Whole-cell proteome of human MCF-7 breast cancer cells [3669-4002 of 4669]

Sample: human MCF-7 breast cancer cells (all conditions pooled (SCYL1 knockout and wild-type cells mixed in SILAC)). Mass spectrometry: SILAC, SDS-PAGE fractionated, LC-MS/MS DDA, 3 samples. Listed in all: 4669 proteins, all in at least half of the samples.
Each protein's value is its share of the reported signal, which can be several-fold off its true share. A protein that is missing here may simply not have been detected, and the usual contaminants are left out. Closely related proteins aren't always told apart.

TRIM32 (E3 ubiquitin-protein ligase TRIM32); 6.1 ppm
TUT1 (Speckle targeted PIP5K1A-regulated poly(A) polymerase); 6.1 ppm
ARL15 (ADP-ribosylation factor-like protein 15); 6.1 ppm
HECTD3 (E3 ubiquitin-protein ligase HECTD3); 6.1 ppm
PAK4 (Serine/threonine-protein kinase PAK 4); 6 ppm
SYNE2 (Nesprin-2); 6 ppm
MAP2K3 (Dual specificity mitogen-activated protein kinase kinase 3); 6 ppm
TFF1 (Trefoil factor 1); 6 ppm
MROH1 (Maestro heat-like repeat-containing protein family member 1); 6 ppm
RAB23 (Ras-related protein Rab-23); 6 ppm
APIP (Methylthioribulose-1-phosphate dehydratase); 6 ppm
WBP2 (WW domain-binding protein 2); 6 ppm
FBXO21 (F-box only protein 21); 6 ppm
CARS2 (Probable cysteine--tRNA ligase, mitochondrial); 6 ppm
MED30 (Mediator of RNA polymerase II transcription subunit 30); 6 ppm
MREG (Melanoregulin); 6 ppm
PVR (Poliovirus receptor); 6 ppm
SPAG1 (Sperm-associated antigen 1); 5.9 ppm
CWF19L1 (CWF19-like protein 1); 5.9 ppm
PPOX (Protoporphyrinogen oxidase); 5.9 ppm
TRMT6 (tRNA (adenine(58)-N(1))-methyltransferase non-catalytic subunit TRM6); 5.9 ppm
ST3GAL1 (CMP-N-acetylneuraminate-beta-galactosamide-alpha-2,3-sialyltransferase 1); 5.9 ppm
COX16 (Cytochrome c oxidase assembly protein COX16 homolog, mitochondrial); 5.9 ppm
PATJ (InaD-like protein); 5.9 ppm
VEZT (Vezatin); 5.9 ppm
SDAD1 (Protein SDA1 homolog); 5.9 ppm
SLX9 (Ribosome biogenesis protein SLX9 homolog); 5.9 ppm
STK4 (Serine/threonine-protein kinase 4); 5.9 ppm
CXorf38 (Uncharacterized protein CXorf38); 5.9 ppm
FAM3A (Protein FAM3A); 5.9 ppm
HOMER3 (Homer protein homolog 3); 5.9 ppm
PEF1 (Peflin); 5.8 ppm
BET1L (BET1-like protein); 5.8 ppm
MFSD3 (Major facilitator superfamily domain-containing protein 3); 5.8 ppm
ACOX3 (Peroxisomal acyl-coenzyme A oxidase 3); 5.8 ppm
KIF23 (Kinesin-like protein KIF23); 5.8 ppm
LYRM1 (LYR motif-containing protein 1); 5.8 ppm
NUDT8 (Mitochondrial coenzyme A diphosphatase NUDT8); 5.8 ppm
NUBPL (Iron-sulfur cluster transfer protein NUBPL); 5.8 ppm
BRD4 (Bromodomain-containing protein 4); 5.8 ppm
YY1/YY2 (Transcriptional repressor protein YY1); 5.8 ppm
LRRC40 (Leucine-rich repeat-containing protein 40); 5.8 ppm
DOCK9 (Dedicator of cytokinesis protein 9); 5.8 ppm
ETHE1 (Persulfide dioxygenase ETHE1, mitochondrial); 5.8 ppm
PIK3C2B (Phosphatidylinositol 4-phosphate 3-kinase C2 domain-containing subunit beta); 5.8 ppm
OSBPL11 (Oxysterol-binding protein-related protein 11); 5.7 ppm
TBL3 (Transducin beta-like protein 3); 5.7 ppm
GALK2 (N-acetylgalactosamine kinase); 5.7 ppm
POP5 (Ribonuclease P/MRP protein subunit POP5); 5.7 ppm
HIP1 (Huntingtin-interacting protein 1); 5.7 ppm
DHRS13 (Dehydrogenase/reductase SDR family member 13); 5.7 ppm
RAD21 (Double-strand-break repair protein rad21 homolog); 5.7 ppm
NAA38 (N-alpha-acetyltransferase 38, NatC auxiliary subunit); 5.7 ppm
ISCA1 (Iron-sulfur cluster assembly 1 homolog, mitochondrial); 5.7 ppm
PHC3 (Polyhomeotic-like protein 3); 5.7 ppm
ITPRID2 (Protein ITPRID2); 5.7 ppm
STIM1 (Stromal interaction molecule 1); 5.7 ppm
PRCC (Proline-rich protein PRCC); 5.6 ppm
GUSB (Beta-glucuronidase); 5.6 ppm
TUSC2 (Tumor suppressor candidate 2); 5.6 ppm
ERGIC2 (Endoplasmic reticulum-Golgi intermediate compartment protein 2); 5.6 ppm
VPS13D (Intermembrane lipid transfer protein VPS13D); 5.6 ppm
GTPBP1 (GTP-binding protein 1); 5.6 ppm
TMEM38B (Trimeric intracellular cation channel type B); 5.6 ppm
SULT1A1/SULT1A2 (Sulfotransferase 1A1); 5.6 ppm
CLN6 (Ceroid-lipofuscinosis neuronal protein 6); 5.6 ppm
LRWD1 (Leucine-rich repeat and WD repeat-containing protein 1); 5.6 ppm
GTF2E1 (General transcription factor IIE subunit 1); 5.6 ppm
NMRAL1 (NmrA-like family domain-containing protein 1); 5.6 ppm
SRD5A3 (Polyprenal reductase); 5.6 ppm
FN3KRP (Ketosamine-3-kinase); 5.6 ppm, found in 2 of 3
MACO1 (Macoilin); 5.5 ppm
INTS7 (Integrator complex subunit 7); 5.5 ppm
RBM38/RBM24 (RNA-binding protein 38); 5.5 ppm
SMARCB1 (SWI/SNF-related matrix-associated actin-dependent regulator of chromatin subfamily B member 1); 5.5 ppm
GLA (Alpha-galactosidase A); 5.5 ppm
CDC23 (Cell division cycle protein 23 homolog); 5.5 ppm
SIL1 (Nucleotide exchange factor SIL1); 5.5 ppm
DNAJC14 (DnaJ homolog subfamily C member 14); 5.5 ppm
NADSYN1 (Glutamine-dependent NAD(+) synthetase); 5.5 ppm, found in 2 of 3
ELOA (Elongin-A); 5.5 ppm
FNDC3B (Fibronectin type III domain-containing protein 3B); 5.5 ppm
CHTOP (Chromatin target of PRMT1 protein); 5.5 ppm
TAF12 (Transcription initiation factor TFIID subunit 12); 5.5 ppm
RABGGTA (Geranylgeranyl transferase type-2 subunit alpha); 5.5 ppm
MICALL2 (MICAL-like protein 2); 5.5 ppm
MRTFB (Myocardin-related transcription factor B); 5.5 ppm
LTV1 (Protein LTV1 homolog); 5.4 ppm
UBAP2 (Ubiquitin-associated protein 2); 5.4 ppm
SLC9A1 (Sodium/hydrogen exchanger 1); 5.4 ppm
OARD1 (ADP-ribose glycohydrolase OARD1); 5.4 ppm, found in 2 of 3
ANKZF1 (tRNA endonuclease ANKZF1); 5.4 ppm
COA7 (Cytochrome c oxidase assembly factor 7); 5.4 ppm
SLC33A1 (Acetyl-coenzyme A transporter 1); 5.4 ppm
SAP18 (Histone deacetylase complex subunit SAP18); 5.4 ppm
BABAM1 (BRISC and BRCA1-A complex member 1); 5.4 ppm
HAUS5 (HAUS augmin-like complex subunit 5); 5.4 ppm
CDKN1A (Cyclin-dependent kinase inhibitor 1); 5.4 ppm, found in 2 of 3
VPS26B (Vacuolar protein sorting-associated protein 26B); 5.4 ppm
REXO4 (RNA exonuclease 4); 5.4 ppm, found in 2 of 3
PCYT2 (Ethanolamine-phosphate cytidylyltransferase); 5.4 ppm
ATPAF2 (ATP synthase mitochondrial F1 complex assembly factor 2); 5.4 ppm
HELZ2 (3'-5' exoribonuclease HELZ2); 5.4 ppm
PDCD2 (Programmed cell death protein 2); 5.4 ppm
CADPS2 (Calcium-dependent secretion activator 2); 5.4 ppm
TES (Testin); 5.4 ppm
PRKAB1 (5'-AMP-activated protein kinase subunit beta-1); 5.4 ppm
CHPF2 (Chondroitin sulfate glucuronyltransferase); 5.4 ppm
OSBPL2 (Oxysterol-binding protein-related protein 2); 5.4 ppm
SPATA33 (Spermatogenesis-associated protein 33); 5.3 ppm
PRXL2B (Prostamide/prostaglandin F synthase); 5.3 ppm
SPECC1 (Cytospin-B); 5.3 ppm
TRIP10 (Cdc42-interacting protein 4); 5.3 ppm
SCFD2 (Sec1 family domain-containing protein 2); 5.3 ppm
MTMR14 (Phosphatidylinositol-3,5-bisphosphate 3-phosphatase MTMR14); 5.3 ppm
MED17 (Mediator of RNA polymerase II transcription subunit 17); 5.3 ppm
RPF2 (Ribosome production factor 2 homolog); 5.3 ppm
CCDC88C (Protein Daple); 5.3 ppm
UAP1 (UDP-N-acetylhexosamine pyrophosphorylase); 5.3 ppm
ALG3 (Dol-P-Man:Man(5)GlcNAc(2)-PP-Dol alpha-1,3-mannosyltransferase); 5.3 ppm
SMNDC1 (Survival of motor neuron-related-splicing factor 30); 5.3 ppm
SURF2 (Surfeit locus protein 2); 5.3 ppm
PDSS2 (All trans-polyprenyl-diphosphate synthase PDSS2); 5.3 ppm
ACTR10 (Actin-related protein 10); 5.3 ppm
STAM2 (Signal transducing adapter molecule 2); 5.3 ppm
SPTSSB (Serine palmitoyltransferase small subunit B); 5.3 ppm
GGPS1 (Geranylgeranyl pyrophosphate synthase); 5.3 ppm
CYFIP2 (Cytoplasmic FMR1-interacting protein 2); 5.2 ppm
PDP1 ([Pyruvate dehydrogenase [acetyl-transferring]]-phosphatase 1, mitochondrial); 5.2 ppm
SLTM (SAFB-like transcription modulator); 5.2 ppm
SLC6A6 (Sodium- and chloride-dependent taurine transporter); 5.2 ppm
KANK2 (KN motif and ankyrin repeat domain-containing protein 2); 5.2 ppm
SLC66A3 (Solute carrier family 66 member 3); 5.2 ppm
RNMT (mRNA cap guanine-N(7) methyltransferase); 5.2 ppm
ANO6 (Anoctamin-6); 5.2 ppm
MAPRE3 (Microtubule-associated protein RP/EB family member 3); 5.2 ppm
METTL2A (tRNA N(3)-cytidine methyltransferase METTL2A); 5.2 ppm
HEXIM1 (Protein HEXIM1); 5.2 ppm
DGKE (Diacylglycerol kinase epsilon); 5.2 ppm
POM121 (Nuclear envelope pore membrane protein POM 121); 5.2 ppm
ABCD1 (ATP-binding cassette sub-family D member 1); 5.2 ppm
PHKG2 (Phosphorylase b kinase gamma catalytic chain, liver/testis isoform); 5.2 ppm
GLRX2 (Glutaredoxin-2, mitochondrial); 5.2 ppm
CHD6 (Chromodomain-helicase-DNA-binding protein 6); 5.2 ppm
RRAGB/RRAGA (Ras-related GTP-binding protein B); 5.1 ppm
MARS2 (Methionine--tRNA ligase, mitochondrial); 5.1 ppm
MORF4L2 (Mortality factor 4-like protein 2); 5.1 ppm
STC2 (Stanniocalcin-2); 5.1 ppm
INTS8 (Integrator complex subunit 8); 5.1 ppm
CNOT2 (CCR4-NOT transcription complex subunit 2); 5.1 ppm
SIRT1 (NAD-dependent protein deacetylase sirtuin-1); 5.1 ppm
RDH14 (Retinol dehydrogenase 14); 5.1 ppm
PIGU (GPI-anchor transamidase component PIGU); 5.1 ppm
STX17 (Syntaxin-17); 5.1 ppm
VPS39 (Vam6/Vps39-like protein); 5.1 ppm
AP4B1 (AP-4 complex subunit beta-1); 5.1 ppm
SZT2 (KICSTOR complex protein SZT2); 5.1 ppm, found in 2 of 3
PIK3C3 (Phosphatidylinositol 3-kinase catalytic subunit type 3); 5.1 ppm
AP4S1 (AP-4 complex subunit sigma-1); 5.1 ppm
GLYR1 (Cytokine-like nuclear factor N-PAC); 5 ppm
CCDC12 (Coiled-coil domain-containing protein 12); 5 ppm
NUF2 (Kinetochore protein Nuf2); 5 ppm
GCFC2 (Intron Large complex component GCFC2); 5 ppm
KIF15 (Kinesin-like protein KIF15); 5 ppm
RGPD5 (RANBP2-like and GRIP domain-containing protein 5/6); 5 ppm
ARL6IP4 (ADP-ribosylation factor-like protein 6-interacting protein 4); 5 ppm
RMI2 (RecQ-mediated genome instability protein 2); 5 ppm, found in 2 of 3
TOR1B (Torsin-1B); 5 ppm
NOM1 (Nucleolar MIF4G domain-containing protein 1); 5 ppm
RBIS (Ribosomal biogenesis factor); 5 ppm
PHF3 (PHD finger protein 3); 5 ppm
NEBL (Nebulette); 5 ppm
RSRC2 (Arginine/serine-rich coiled-coil protein 2); 5 ppm, found in 2 of 3
ZWILCH (Protein zwilch homolog); 5 ppm
AKAP17A (A-kinase anchor protein 17A); 4.9 ppm
HDDC3 (Guanosine-3',5'-bis(diphosphate) 3'-pyrophosphohydrolase MESH1); 4.9 ppm
NT5C (5'(3')-deoxyribonucleotidase, cytosolic type); 4.9 ppm, found in 2 of 3
EP300 (Histone acetyltransferase p300); 4.9 ppm
WWP2 (NEDD4-like E3 ubiquitin-protein ligase WWP2); 4.9 ppm
CMAS (N-acylneuraminate cytidylyltransferase); 4.9 ppm
TSPYL5 (Testis-specific Y-encoded-like protein 5); 4.9 ppm
DCP1A (mRNA-decapping enzyme 1A); 4.9 ppm
PHKB (Phosphorylase b kinase regulatory subunit beta); 4.9 ppm
HSPA2 (Heat shock-related 70 kDa protein 2); 4.9 ppm
DMAC2L (ATP synthase subunit s, mitochondrial); 4.9 ppm
GFER (FAD-linked sulfhydryl oxidase ALR); 4.9 ppm, found in 2 of 3
ANTKMT (Adenine nucleotide translocase lysine N-methyltransferase); 4.9 ppm
LDOC1 (Protein LDOC1); 4.9 ppm
SDF4 (45 kDa calcium-binding protein); 4.9 ppm
ZNFX1 (NFX1-type zinc finger-containing protein 1); 4.8 ppm
MRFAP1/MRFAP1L1 (MORF4 family-associated protein 1); 4.8 ppm
MGAT2 (Alpha-1,6-mannosyl-glycoprotein 2-beta-N-acetylglucosaminyltransferase); 4.8 ppm
TAF6 (Transcription initiation factor TFIID subunit 6); 4.8 ppm
RWDD4 (RWD domain-containing protein 4); 4.8 ppm
RASA1 (Ras GTPase-activating protein 1); 4.8 ppm
FHIP2A (FHF complex subunit HOOK interacting protein 2A); 4.8 ppm
DYM (Dymeclin); 4.8 ppm
THOC1 (THO complex subunit 1); 4.8 ppm
PTRH1 (Peptidyl-tRNA hydrolase); 4.8 ppm
MCM3AP (Germinal-center associated nuclear protein); 4.8 ppm
STAP2 (Signal-transducing adaptor protein 2); 4.8 ppm
ORC5 (Origin recognition complex subunit 5); 4.8 ppm
MTERF4 (Transcription termination factor 4, mitochondrial); 4.7 ppm
CTSL (Procathepsin L); 4.7 ppm
RPP40 (Ribonuclease P protein subunit p40); 4.7 ppm
EHD3 (EH domain-containing protein 3); 4.7 ppm
C14orf119 (Uncharacterized protein C14orf119); 4.7 ppm
SNF8 (Vacuolar-sorting protein SNF8); 4.7 ppm
MSH3 (DNA mismatch repair protein Msh3); 4.7 ppm
SGSH (N-sulphoglucosamine sulphohydrolase); 4.7 ppm
TRIM47 (E3 ubiquitin-protein ligase TRIM47); 4.7 ppm, found in 2 of 3
PRSS23 (Serine protease 23); 4.7 ppm
DIS3L2 (DIS3-like exonuclease 2); 4.7 ppm
FLAD1 (FAD synthase); 4.7 ppm
MT-CYB (Cytochrome b); 4.7 ppm
SDR39U1 (Epimerase family protein SDR39U1); 4.7 ppm
NOP53 (Ribosome biogenesis protein NOP53); 4.7 ppm
ALAD (Delta-aminolevulinic acid dehydratase); 4.7 ppm
TMEM131 (Transmembrane protein 131); 4.7 ppm
TOM1 (Target of Myb1 membrane trafficking protein); 4.7 ppm
CRYBG1 (Beta/gamma crystallin domain-containing protein 1); 4.7 ppm
MRPL35 (Large ribosomal subunit protein bL35m); 4.6 ppm
CBX1 (Chromobox protein homolog 1); 4.6 ppm
DOCK5 (Dedicator of cytokinesis protein 5); 4.6 ppm
HPS6 (BLOC-2 complex member HPS6); 4.6 ppm
ZHX2 (Zinc fingers and homeoboxes protein 2); 4.6 ppm
TAX1BP1 (Tax1-binding protein 1); 4.6 ppm
MADD (MAP kinase-activating death domain protein); 4.6 ppm
AGPAT3 (1-acyl-sn-glycerol-3-phosphate acyltransferase gamma); 4.6 ppm
NT5DC3 (5'-nucleotidase domain-containing protein 3); 4.6 ppm
MAD1L1 (Mitotic spindle assembly checkpoint protein MAD1); 4.6 ppm
TOX4 (TOX high mobility group box family member 4); 4.6 ppm
IFRD2 (Interferon-related developmental regulator 2); 4.6 ppm
DTNA (Dystrobrevin alpha); 4.5 ppm
CASP7 (Caspase-7); 4.5 ppm
ZFC3H1 (Zinc finger C3H1 domain-containing protein); 4.5 ppm
RAF1 (RAF proto-oncogene serine/threonine-protein kinase); 4.5 ppm
STMP1/CEP85L (Short transmembrane mitochondrial protein 1); 4.5 ppm
SIGIRR (Single Ig IL-1-related receptor); 4.5 ppm
NUDT11/NUDT10/NUDT4 (Diphosphoinositol polyphosphate phosphohydrolase 3-beta); 4.5 ppm
ANKS1A (Ankyrin repeat and SAM domain-containing protein 1A); 4.5 ppm
METTL5 (rRNA N(6)-adenosine-methyltransferase METTL5); 4.5 ppm
MSTO1 (Protein misato homolog 1); 4.5 ppm
MPHOSPH10 (U3 small nucleolar ribonucleoprotein protein MPP10); 4.5 ppm
NDUFAF5 (Arginine-hydroxylase NDUFAF5, mitochondrial); 4.5 ppm
ACOT1/ACOT2 (Acyl-coenzyme A thioesterase 1); 4.5 ppm
KIF22 (Kinesin-like protein KIF22); 4.4 ppm
MCEE (Methylmalonyl-CoA epimerase, mitochondrial); 4.4 ppm
RUNDC1 (RUN domain-containing protein 1); 4.4 ppm
FN1 (Fibronectin); 4.4 ppm
PCYOX1L (Prenylcysteine oxidase 1-like); 4.4 ppm
DDX49 (Probable ATP-dependent RNA helicase DDX49); 4.4 ppm
TAF5 (Transcription initiation factor TFIID subunit 5); 4.4 ppm
ATG9A (Autophagy-related protein 9A); 4.4 ppm
ECI2 (Enoyl-CoA delta isomerase 2); 4.4 ppm
PNPLA6 (Patatin-like phospholipase domain-containing protein 6); 4.4 ppm
MAN2A2 (Alpha-mannosidase 2x); 4.4 ppm
SNX9 (Sorting nexin-9); 4.4 ppm, found in 2 of 3
FTO (Alpha-ketoglutarate-dependent dioxygenase FTO); 4.4 ppm
PTGR2 (Prostaglandin reductase 2); 4.4 ppm
TSKU (Tsukushi); 4.3 ppm
POGK (Pogo transposable element with KRAB domain); 4.3 ppm
FAIM (Fas apoptotic inhibitory molecule 1); 4.3 ppm
C6orf132 (Uncharacterized protein C6orf132); 4.3 ppm
IMPA2 (Inositol monophosphatase 2); 4.3 ppm, found in 2 of 3
TRIM3 (Tripartite motif-containing protein 3); 4.3 ppm
SH3GLB1 (Endophilin-B1); 4.3 ppm
RELCH (RAB11-binding protein RELCH); 4.3 ppm
OPLAH (5-oxoprolinase); 4.3 ppm
NAGA (Alpha-N-acetylgalactosaminidase); 4.3 ppm
MGME1 (Mitochondrial genome maintenance exonuclease 1); 4.3 ppm, found in 2 of 3
MT-CO3 (Cytochrome c oxidase subunit 3); 4.3 ppm
FAM83D (Protein FAM83D); 4.3 ppm
LONP2 (Lon protease homolog 2, peroxisomal); 4.3 ppm
VPS53 (Vacuolar protein sorting-associated protein 53 homolog); 4.2 ppm
ZDHHC13 (Palmitoyltransferase ZDHHC13); 4.2 ppm
CCND3 (G1/S-specific cyclin-D3); 4.2 ppm
SPATS2 (Spermatogenesis-associated serine-rich protein 2); 4.2 ppm
NRDE2 (Nuclear exosome regulator NRDE2); 4.2 ppm
TUT7 (Terminal uridylyltransferase 7); 4.2 ppm
TBC1D24 (TBC1 domain family member 24); 4.2 ppm
FAM98B (Protein FAM98B); 4.2 ppm
TPP1 (Tripeptidyl-peptidase 1); 4.2 ppm
UBR1 (E3 ubiquitin-protein ligase UBR1); 4.2 ppm
HDGFL2 (Hepatoma-derived growth factor-related protein 2); 4.2 ppm, found in 2 of 3
RAB27A (Ras-related protein Rab-27A); 4.2 ppm, found in 2 of 3
ABRAXAS2 (BRISC complex subunit Abraxas 2); 4.2 ppm
RAB12 (Ras-related protein Rab-12); 4.2 ppm
PIAS4 (E3 SUMO-protein ligase PIAS4); 4.2 ppm
PRUNE1 (Exopolyphosphatase PRUNE1); 4.2 ppm
ACIN1 (Apoptotic chromatin condensation inducer in the nucleus); 4.2 ppm
EDC3 (Enhancer of mRNA-decapping protein 3); 4.1 ppm
TFIP11 (Tuftelin-interacting protein 11); 4.1 ppm
SNW1 (SNW domain-containing protein 1); 4.1 ppm
SAFB/SAFB2 (Scaffold attachment factor B1); 4.1 ppm
ARLN (Sarcoplasmic/endoplasmic reticulum calcium ATPase regulator ARLN); 4.1 ppm
OTUD4 (OTU domain-containing protein 4); 4.1 ppm
RPL36AL (Ribosomal protein eL42-like); 4.1 ppm
CASP6 (Caspase-6); 4.1 ppm
SHROOM2 (Protein Shroom2); 4.1 ppm
CAMK2G (Calcium/calmodulin-dependent protein kinase type II subunit gamma); 4.1 ppm
SNX17 (Sorting nexin-17); 4.1 ppm
REEP4 (Receptor expression-enhancing protein 4); 4.1 ppm, found in 2 of 3
COL18A1 (Collagen alpha-1(XVIII) chain); 4.1 ppm
THOC6 (THO complex subunit 6); 4.1 ppm
QRSL1 (Glutamyl-tRNA(Gln) amidotransferase subunit A, mitochondrial); 4.1 ppm
COX15 (Heme A synthase COX15); 4.1 ppm
PIK3C2A (Phosphatidylinositol 4-phosphate 3-kinase C2 domain-containing subunit alpha); 4.1 ppm
RCE1 (CAAX prenyl protease 2); 4.1 ppm
S100A1 (Protein S100-A1); 4.1 ppm
ABCB10 (ATP-binding cassette sub-family B member 10, mitochondrial); 4 ppm
PANK4 (4'-phosphopantetheine phosphatase); 4 ppm
PTPN12 (Tyrosine-protein phosphatase non-receptor type 12); 4 ppm
FOXP4 (Forkhead box protein P4); 4 ppm
ERBIN (Erbin); 4 ppm
EPB41L1 (Band 4.1-like protein 1); 4 ppm
MAP4K3 (Mitogen-activated protein kinase kinase kinase kinase 3); 4 ppm
FBXO2 (F-box only protein 2); 4 ppm
PCDHB3 (Protocadherin beta-3); 4 ppm
OXSM (3-oxoacyl-[acyl-carrier-protein] synthase, mitochondrial); 4 ppm
ERLEC1 (Endoplasmic reticulum lectin 1); 4 ppm
TBC1D4 (TBC1 domain family member 4); 4 ppm
AKT2 (RAC-beta serine/threonine-protein kinase); 4 ppm
CYP1B1 (Cytochrome P450 1B1); 4 ppm
HEATR5A (HEAT repeat-containing protein 5A); 4 ppm
ALG6 (Dolichyl pyrophosphate Man9GlcNAc2 alpha-1,3-glucosyltransferase); 4 ppm
WASL (Actin nucleation-promoting factor WASL); 4 ppm
SLC11A2 (Natural resistance-associated macrophage protein 2); 4 ppm
DPP7 (Dipeptidyl peptidase 2); 3.9 ppm, found in 2 of 3
GPKOW (G-patch domain and KOW motifs-containing protein); 3.9 ppm
GXYLT1 (Glucoside xylosyltransferase 1); 3.9 ppm
MAGED1 (Melanoma-associated antigen D1); 3.9 ppm
GTF2H2C/GTF2H2 (General transcription factor IIH subunit 2-like protein); 3.9 ppm
CCDC93 (Coiled-coil domain-containing protein 93); 3.9 ppm